HTH-type transcriptional regulator MmpR5 (mmpR5) in Mycobacterium tuberculosis

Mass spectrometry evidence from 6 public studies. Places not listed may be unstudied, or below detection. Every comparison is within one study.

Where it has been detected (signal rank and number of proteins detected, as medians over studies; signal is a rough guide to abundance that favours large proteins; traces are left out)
cultured cells — no. 1000 of 2000 (3 studies, 250 to 1300)

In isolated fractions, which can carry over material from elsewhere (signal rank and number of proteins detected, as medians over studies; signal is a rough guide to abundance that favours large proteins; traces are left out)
cultured cells, culture medium — no. 230 of 780 (1 study)

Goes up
acid stress pH 4.5 vs pH 6.5, in cell lysate of Mycobacterium tuberculosis clinical isolate S169 cultures: 2.3× (n=3)
acid stress pH 4.5 vs pH 6.5, in culture filtrate of Mycobacterium tuberculosis clinical isolate S169 cultures: 2.3× (n=3)

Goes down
corramycin (0.125x MIC, 5 d) vs DMSO, in Mycobacterium tuberculosis H37Ra cells grown in 7H9 medium with OADC: 2.1× (n=4)